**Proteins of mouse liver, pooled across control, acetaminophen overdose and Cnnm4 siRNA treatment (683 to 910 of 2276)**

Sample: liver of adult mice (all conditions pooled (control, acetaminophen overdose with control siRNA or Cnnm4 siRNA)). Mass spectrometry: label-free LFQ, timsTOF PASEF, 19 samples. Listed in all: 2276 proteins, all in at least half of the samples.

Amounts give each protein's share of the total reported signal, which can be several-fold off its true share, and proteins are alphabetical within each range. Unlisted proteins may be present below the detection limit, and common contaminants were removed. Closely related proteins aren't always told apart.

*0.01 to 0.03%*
ATP-binding cassette sub-family C member 2 (Abcc2); Isobutyryl-CoA dehydrogenase, mitochondrial (Acad8); Short/branched chain specific acyl-CoA dehydrogenase, mitochondrial (Acadsb); Acyl-CoA-binding domain-containing protein 5 (Acbd5); Acyl-coenzyme A thioesterase 13 (Acot13); Alpha-actinin-1 (Actn1); Actin-related protein 2 (Actr2); N-acyl-aromatic-L-amino acid amidohydrolase (carboxylate-forming) (Acy3); Hydroxyacid-oxoacid transhydrogenase, mitochondrial (Adhfe1).
Adenylosuccinate synthetase isozyme 2 (Adss2); Adenylate kinase 4, mitochondrial (Ak4); Aldehyde dehydrogenase family 3 member A2 (Aldh3a2); Aminopeptidase N (Anpep); Annexin A2 (Anxa2); Annexin A4 (Anxa4); AP-1 complex subunit beta-1 (Ap1b1); AP-2 complex subunit alpha-2 (Ap2a2); Acylamino-acid-releasing enzyme (Apeh).
Coatomer subunit delta (Arcn1); ADP-ribosylation factor 6 (Arf6); ADP-ribosylation factor-like protein 8B (Arl8b/Arl8a); Actin-related protein 2/3 complex subunit 2 (Arpc2); Arsenite methyltransferase (As3mt); Aspartate dehydrogenase domain-containing protein (Aspdh); ATPase family AAA domain-containing protein 3A (Atad3a); Bifunctional purine biosynthesis protein ATIC (Atic); Atlastin-3 (Atl3).
Phospholipid-transporting ATPase 11C (Atp11c); Sodium/potassium-transporting ATPase subunit beta-1 (Atp1b1); ATP synthase F(0) complex subunit e, mitochondrial (Atp5me); V-type proton ATPase 16 kDa proteolipid subunit c (Atp6v0c); V-type proton ATPase catalytic subunit A (Atp6v1a); 2-oxoisovalerate dehydrogenase subunit beta, mitochondrial (Bckdhb); Carbonic anhydrase 1 (Ca1); Calpain small subunit 1 (Capns1); T-complex protein 1 subunit zeta (Cct6a).
CD81 antigen (Cd81); Cell division control protein 42 homolog (Cdc42); Liver carboxylesterase 1 (Ces1); Carboxylesterase 1C (Ces1c); Acylcarnitine hydrolase (Ces2c); Complement factor H (Cfh); Carboxymethylenebutenolidase homolog (Cmbl); UMP-CMP kinase (Cmpk1); Bifunctional coenzyme A synthase (Coasy).
Collagen alpha-1(VI) chain (Col6a1); Coatomer subunit beta' (Copb2); Coatomer subunit gamma-2 (Copg2); Ubiquinone biosynthesis protein COQ9, mitochondrial (Coq9); Coronin-1C (Coro1c); Oxygen-dependent coproporphyrinogen-III oxidase, mitochondrial (Cpox); Cytochrome P450 1A2 (Cyp1a2); Cytochrome P450 2C29 (Cyp2c29); Cytochrome P450 4A12A (Cyp4a12a).
Cytochrome P450 7B1 (Cyp7b1); DNA damage-binding protein 1 (Ddb1); ATP-dependent RNA helicase DDX39A (Ddx39a); 7-dehydrocholesterol reductase (Dhcr7); ATP-dependent RNA helicase A (Dhx9); DnaJ homolog subfamily A member 1 (Dnaja1); DnaJ homolog subfamily A member 3, mitochondrial (Dnaja3); DnaJ homolog subfamily C member 11 (Dnajc11); DnaJ homolog subfamily C member 3 (Dnajc3).
Aspartyl aminopeptidase (Dnpep); Ethylmalonyl-CoA decarboxylase (Echdc1); ER degradation-enhancing alpha-mannosidase-like protein 3 (Edem3); Epidermal growth factor receptor (Egfr); Eukaryotic translation initiation factor 2 subunit 1 (Eif2s1); Eukaryotic translation initiation factor 3 subunit H (Eif3h); Eukaryotic translation initiation factor 4H (Eif4h); Eukaryotic translation initiation factor 5 (Eif5); ELAV-like protein 1 (Elavl1).
Bifunctional glutamate/proline--tRNA ligase (Eprs1); Endoplasmic reticulum resident protein 44 (Erp44); Prothrombin (F2); Fatty-acid amide hydrolase 1 (Faah); Phenylalanine--tRNA ligase beta subunit (Farsb); Ubiquitin-like FUBI-ribosomal protein eS30 fusion protein (Fau); Ferrochelatase, mitochondrial (Fech); Filamin-A (Flna); Galactose mutarotase (Galm).
GDP-L-fucose synthase (Gfus); Glyoxalase domain-containing protein 4 (Glod4); Glycerate kinase (Glyctk); Guanine nucleotide-binding protein G(I)/G(S)/G(T) subunit beta-2 (Gnb2); Golgin subfamily A member 2 (Golga2); GrpE protein homolog 1, mitochondrial (Grpel1); Eukaryotic peptide chain release factor GTP-binding subunit ERF3A (Gspt1); Glutathione reductase, mitochondrial (Gsr); Glutathione S-transferase A4 (Gsta4).
Glutathione S-transferase Mu 2 (Gstm2); Glutathione S-transferase Mu 6 (Gstm6); Glutathione S-transferase theta-2 (Gstt2); Glutathione S-transferase theta-3 (Gstt3); H-2 class I histocompatibility antigen, K-B alpha chain (H2-K1); H-2 class I histocompatibility antigen, Q10 alpha chain (H2-Q10); Hydroxyacylglutathione hydrolase, mitochondrial (Hagh); Adenosine 5'-monophosphoramidase HINT1 (Hint1); High mobility group protein B1 (Hmgb1).
Histidine-rich glycoprotein (Hrg); (3R)-3-hydroxyacyl-CoA dehydrogenase (Hsd17b8); 3 beta-hydroxysteroid dehydrogenase/Delta 5-->4-isomerase type 3 (Hsd3b3/Hsd3b6); Heat shock 70 kDa protein 4 (Hspa4); Basement membrane-specific heparan sulfate proteoglycan core protein (Hspg2); Isoleucine--tRNA ligase, mitochondrial (Iars2); Isocitrate dehydrogenase [NAD] subunit alpha, mitochondrial (Idh3a); Immunoglobulin heavy constant mu (Ighm); Iodotyrosine deiodinase 1 (Iyd).
Kynurenine--oxoglutarate transaminase 1 (Kyat1); Kynureninase (Kynu); Lysosome-associated membrane glycoprotein 2 (Lamp2); Neutrophil gelatinase-associated lipocalin (Lcn2); Plastin-2 (Lcp1); Mitochondrial proton/calcium exchanger protein (Letm1); Galectin-9 (Lgals9); Vesicular integral-membrane protein VIP36 (Lman2); Lon protease homolog 2, peroxisomal (Lonp2).
Lanosterol synthase (Lss); Matrin-3 (Matr3); Mitochondrial antiviral-signaling protein (Mavs); Methylcrotonoyl-CoA carboxylase beta chain, mitochondrial (Mccc2); Mannosyl-oligosaccharide glucosidase (Mogs); 3-mercaptopyruvate sulfurtransferase (Mpst); ATP synthase F(0) complex subunit a (Mtatp6); Cytochrome c oxidase subunit 1 (Mtco1); Major vault protein (Mvp).
NAD kinase 2, mitochondrial (Nadk2); Nicotinamide phosphoribosyltransferase (Nampt); Alpha-soluble NSF attachment protein (Napa); Nicotinate phosphoribosyltransferase (Naprt); ATP-dependent (S)-NAD(P)H-hydrate dehydratase (Naxd); NADH dehydrogenase [ubiquinone] 1 alpha subcomplex subunit 10, mitochondrial (Ndufa10); NADH dehydrogenase [ubiquinone] 1 alpha subcomplex subunit 12 (Ndufa12); NADH dehydrogenase [ubiquinone] 1 beta subcomplex subunit 4 (Ndufb4); NADH dehydrogenase [ubiquinone] 1 beta subcomplex subunit 6 (Ndufb6).
NADH dehydrogenase [ubiquinone] 1 beta subcomplex subunit 7 (Ndufb7); NADH dehydrogenase [ubiquinone] 1 beta subcomplex subunit 8, mitochondrial (Ndufb8); NADH dehydrogenase [ubiquinone] 1 beta subcomplex subunit 9 (Ndufb9); NADH dehydrogenase [ubiquinone] flavoprotein 2, mitochondrial (Ndufv2); BOS complex subunit NOMO1 (Nomo1); Ribosyldihydronicotinamide dehydrogenase [quinone] (Nqo2); Nuclear pore complex protein Nup93 (Nup93); OCIA domain-containing protein 1 (Ociad1); Ubiquitin thioesterase OTUB1 (Otub1).
Bifunctional 3'-phosphoadenosine 5'-phosphosulfate synthase 2 (Papss2); Poly(rC)-binding protein 2 (Pcbp2); Prenylcysteine oxidase 1 (Pcyox1); Protein disulfide-isomerase A5 (Pdia5); 6-phosphogluconate dehydrogenase, decarboxylating (Pgd); Membrane-associated progesterone receptor component 2 (Pgrmc2); Phytanoyl-CoA dioxygenase domain-containing protein 1 (Phyhd1); Perilipin-3 (Plin3); Mitochondrial-processing peptidase subunit beta (Pmpcb).
Pyridoxine-5'-phosphate oxidase (Pnpo); Serine/threonine-protein phosphatase 2A 65 kDa regulatory subunit A alpha isoform (Ppp2r1a); Prolargin (Prelp); Prolyl endopeptidase (Prep); Prosaposin (Psap); Proteasome subunit alpha type-3 (Psma3); Proteasome subunit alpha type-4 (Psma4); Proteasome subunit beta type-5 (Psmb5); 26S proteasome regulatory subunit 4 (Psmc1).
26S proteasome regulatory subunit 6A (Psmc3); 26S proteasome regulatory subunit 6B (Psmc4); 26S proteasome non-ATPase regulatory subunit 11 (Psmd11); 26S proteasome non-ATPase regulatory subunit 13 (Psmd13); 26S proteasome non-ATPase regulatory subunit 5 (Psmd5); 26S proteasome non-ATPase regulatory subunit 6 (Psmd6); Proteasome activator complex subunit 1 (Psme1); Prostaglandin E synthase 3 (Ptges3); Prostaglandin reductase-3 (Ptgr3).
Peroxisomal membrane protein 2 (Pxmp2); Peroxisomal membrane protein 4 (Pxmp4); Ras-related protein Rab-14 (Rab14); Ras-related protein Rab-5C (Rab5c); Ras-related C3 botulinum toxin substrate 1 (Rac1/Rac3); Radixin (Rdx); Large ribosomal subunit protein eL13 (Rpl13); Large ribosomal subunit protein eL14 (Rpl14); Large ribosomal subunit protein eL31 (Rpl31).
Large ribosomal subunit protein eL32 (Rpl32); Small ribosomal subunit protein uS11 (Rps14); Small ribosomal subunit protein uS12 (Rps23); Small ribosomal subunit protein eS26 (Rps26); Small ribosomal subunit protein uS14 (Rps29); Small COPII coat GTPase SAR1B (Sar1b); Vesicle-trafficking protein SEC22b (Sec22b); Protein transport protein Sec31A (Sec31a); Protein transport protein Sec61 subunit alpha isoform 1 (Sec61a1).
Protein transport protein Sec61 subunit beta (Sec61b); Septin-7 (Septin7); SERPINE1 mRNA-binding protein 1 (Serbp1); Alpha-2-antiplasmin (Serpinf2); Splicing factor 3B subunit 3 (Sf3b3); Sedoheptulokinase (Shpk); Sigma non-opioid intracellular receptor 1 (Sigmar1); Mitochondrial dicarboxylate carrier (Slc25a10); Mitochondrial glutamate carrier 1 (Slc25a22).
Solute carrier organic anion transporter family member 1B2 (Slco1b2); Sorting nexin-2 (Snx2); Sepiapterin reductase (Spr); Sequestosome-1 (Sqstm1); Signal recognition particle subunit SRP68 (Srp68); Serine/arginine repetitive matrix protein 1 (Srrm1); Serine/arginine repetitive matrix protein 2 (Srrm2); Serine/arginine-rich splicing factor 2 (Srsf2); Metalloreductase STEAP4 (Steap4).
Stress-induced-phosphoprotein 1 (Stip1); Stomatin (Stom); Transaldolase (Taldo1); TAR DNA-binding protein 43 (Tardbp); Thiopurine S-methyltransferase (Tpmt); Tetratricopeptide repeat protein 36 (Ttc36); Tetratricopeptide repeat protein 38 (Ttc38); Tubulin beta-5 chain (Tubb5); Thioredoxin (Txn).
Splicing factor U2AF 65 kDa subunit (U2af2); UDP-glucose:glycoprotein glucosyltransferase 1 (Uggt1); Beta-ureidopropionase (Upb1); General vesicular transport factor p115 (Uso1); Ubiquitin carboxyl-terminal hydrolase 14 (Usp14); Ubiquitin carboxyl-terminal hydrolase 5 (Usp5); Valine--tRNA ligase (Vars1); Vacuolar protein sorting-associated protein 29 (Vps29); Tryptophan--tRNA ligase, cytoplasmic (Wars1).
Y-box-binding protein 1 (Ybx1); 14-3-3 protein beta/alpha (Ywhab); 14-3-3 protein gamma (Ywhag).